Ovis aries JEQ12_014754, Cytoskeleton-associated protein 4

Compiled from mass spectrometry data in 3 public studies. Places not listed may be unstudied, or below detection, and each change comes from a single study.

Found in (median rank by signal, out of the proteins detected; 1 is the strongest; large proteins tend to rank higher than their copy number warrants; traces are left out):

  lymphatic muscle cells: no. 35 of 770 (1 study)
  liver: no. 1300 of 4800 (1 study)

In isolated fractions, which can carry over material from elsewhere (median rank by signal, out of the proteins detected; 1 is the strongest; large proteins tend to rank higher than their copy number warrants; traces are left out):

  amniotic epithelial cells, culture medium: no. 350 of 2400 (1 study)